T-cell-interacting, activating receptor on myeloid cells protein 1 (TARM1) in Homo sapiens

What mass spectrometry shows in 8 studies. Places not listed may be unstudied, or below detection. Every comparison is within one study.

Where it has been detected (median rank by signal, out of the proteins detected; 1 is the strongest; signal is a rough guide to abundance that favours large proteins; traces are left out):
- neutrophils — rank 2100 of 3900 (2 studies, 1800 to 2300)
- blood neutrophils — rank 2800 of 4300 (5 studies, 1700 to 3000)
- pelvis bone marrow — rank 3600 of 5500 (1 study)